Title: PE P-18:0_16:0

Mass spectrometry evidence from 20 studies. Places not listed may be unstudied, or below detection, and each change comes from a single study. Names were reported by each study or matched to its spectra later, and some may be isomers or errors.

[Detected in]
blood plasma (Homo sapiens)	3 studies
brain (Mus musculus)	2 studies
liver (Mus musculus)	2 studies
skeletal muscle (Danio rerio)	1 study
whole body (Haemonchus contortus)	1 study
HEK293 cells (Homo sapiens)	1 study
HCT116 spheroids (Homo sapiens)	1 study
HT-29 spheroids (Homo sapiens)	1 study
aortic valve (Homo sapiens)	1 study
U2OS cells (Homo sapiens)	1 study
MCF-7 cells (Homo sapiens)	1 study
T-47D cells (Homo sapiens)	1 study
A549 cells (Homo sapiens)	1 study
brown adipose tissue (Mus musculus)	1 study
eye (Mus musculus)	1 study
kidney (Mus musculus)	1 study
skeletal muscle (Mus musculus)	1 study
small intestine (Mus musculus)	1 study
bone marrow-derived macrophages (Mus musculus)	1 study
ear skin (Mus musculus)	1 study
embryonic fibroblasts (Mus musculus)	1 study
lung airways (Mus musculus)	1 study
mPDAC1 cells (Mus musculus)	1 study
pancreatic cancer cells (Mus musculus)	1 study
spleen (Myotis lucifugus)	1 study
spleen (Myotis lucifugus with Pseudogymnoascus destructans)	1 study

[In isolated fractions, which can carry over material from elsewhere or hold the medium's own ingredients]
heart, mitochondria (Mus musculus)	1 study

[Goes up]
TLR2 ligand (48 h) vs untreated — bone marrow-derived macrophages from male C57BL/6J mice — 1.7-fold (n=4)
TLR7 ligand (48 h) vs untreated — bone marrow-derived macrophages from male C57BL/6J mice — 2.2-fold (n=4)
TLR9 ligand (48 h) vs untreated — bone marrow-derived macrophages from male C57BL/6J mice — 2.6-fold (n=4)
TLR2 ligand (48 h) vs untreated — bone marrow-derived macrophages differentiated in culture from C57BL/6J mice — 1.9-fold (n=4)
TLR7 ligand (48 h) vs untreated — bone marrow-derived macrophages differentiated in culture from C57BL/6J mice — 2.2-fold (n=4)
TLR9 ligand (48 h) vs untreated — bone marrow-derived macrophages differentiated in culture from C57BL/6J mice — 2.1-fold (n=4)
Spade vs wild type at 10 weeks — ear skin of mice at 10 weeks of age — 1.6-fold (n=3)
chronic 10% CCl4 vs olive oil control — liver of adult male mice — 1.8-fold (n=6)
acute 1% CCl4 vs olive oil control — liver of adult male mice — 1.6-fold (n=6)
acute 5% CCl4 vs olive oil control — liver of adult male mice — 1.8-fold (n=6)
lipid-depleted vs lipid-replete serum, in TIFM — KrasG12D; Trp53-null mouse pancreatic ductal adenocarcinoma cells (mPDAC1) cultured in TIFM — 2.2-fold (n=3)
arginine supplementation (1.149 mM) vs none, in TIFM with lipid-replete serum — KrasG12D; Trp53-null mouse pancreatic ductal adenocarcinoma cells (mPDAC1) cultured in TIFM supplemented with 1.149 mM arginine vs KrasG12D; Trp53-null mouse pancreatic ductal adenocarcinoma cells (mPDAC1) cultured in TIFM — 5.3-fold (n=3)

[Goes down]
TLR3 ligand (48 h) vs untreated — bone marrow-derived macrophages from male C57BL/6J mice — 2.1-fold (n=4)
TLR4 ligand (48 h) vs untreated — bone marrow-derived macrophages from male C57BL/6J mice — 1.9-fold (n=4)
TLR3 ligand (48 h) vs no ligand, both preloaded with acetylated LDL — bone marrow-derived macrophages from male C57BL/6J mice — 2.8-fold (n=4)
TLR4 ligand (48 h) vs no ligand, both preloaded with acetylated LDL — bone marrow-derived macrophages from male C57BL/6J mice — 4.6-fold (n=4)
TLR3 ligand (48 h) vs untreated — bone marrow-derived macrophages differentiated in culture from C57BL/6J mice — 2.1-fold (n=4)
TLR3 ligand (48 h) vs untreated, wild type — bone marrow-derived macrophages from C57BL/6J mice — 2.6-fold (n=3)
TLR3 ligand (48 h) vs untreated, TRIF knockout — bone marrow-derived macrophages from C57BL/6J mice — 1.5-fold (n=4)
TLR3 ligand (48 h) vs untreated — bone marrow-derived macrophages from C57BL/6J mice — 2.5-fold (n=4)
interferon-beta vs untreated — bone marrow-derived macrophages from C57BL/6J mice, wild-type — 1.7-fold (n=4)
TLR3 ligand vs untreated — bone marrow-derived macrophages from C57BL/6J mice, wild-type — 2.9-fold (n=4)
TLR4 ligand plus interferon-gamma vs untreated — bone marrow-derived macrophages from C57BL/6J mice, wild-type — 1.7-fold (n=4)
TLR4 ligand plus interferon-gamma vs untreated, in IFNAR knockout cells — bone marrow-derived macrophages from C57BL/6J mice, IFNAR knockout — 2.2-fold (n=4)
cerulenin (IC50, 48 h) vs control — human HCT 116 colorectal cancer spheroids — 1.8-fold (n=5)
dimerizer (24 h) vs untreated — human U2OS osteosarcoma cells expressing Dmr-PERK — 2.2-fold (n=3)